## Caenorhabditis elegans sdz-24 SKN-1 Dependent Zygotic transcript

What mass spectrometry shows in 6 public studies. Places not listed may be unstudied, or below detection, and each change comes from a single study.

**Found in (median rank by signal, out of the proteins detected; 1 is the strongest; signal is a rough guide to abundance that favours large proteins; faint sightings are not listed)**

larva | no. 840 of 3300 (1 study)
dauer larva | no. 1200 of 3100 (1 study)
young adult | no. 2200 of 4900 (1 study)
whole body | no. 2800 of 5100 (3 studies, 2400 to 3200)
whole animal | no. 3200 of 6000 (1 study)

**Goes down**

whole Caenorhabditis elegans worms | ufd-3 mutant vs wild type | 3-fold (n=3)